**Canis lupus Protein transport protein SEC23 (SEC23A) [A0A5F4CC68]**

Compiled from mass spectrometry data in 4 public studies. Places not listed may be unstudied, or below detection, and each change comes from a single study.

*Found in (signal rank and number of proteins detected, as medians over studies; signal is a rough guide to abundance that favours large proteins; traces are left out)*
- endothelial colony-forming cells; no. 890 of 7200 (1 study)
- mammary tumor; no. 530 of 2000 (1 study)

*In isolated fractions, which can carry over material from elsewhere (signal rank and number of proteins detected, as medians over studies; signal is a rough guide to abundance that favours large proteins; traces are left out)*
- jejunum, mucus; no. 370 of 3500 (1 study)
- duodenum, mucus; no. 460 of 3300 (1 study)
- dog uterine stromal cells, extracellular vesicles; no. 530 of 2200 (1 study)
- ileum, mucus; no. 660 of 3100 (1 study)
- proximal colon, mucus; no. 810 of 3200 (1 study)
- distal colon, mucus; no. 870 of 3600 (1 study)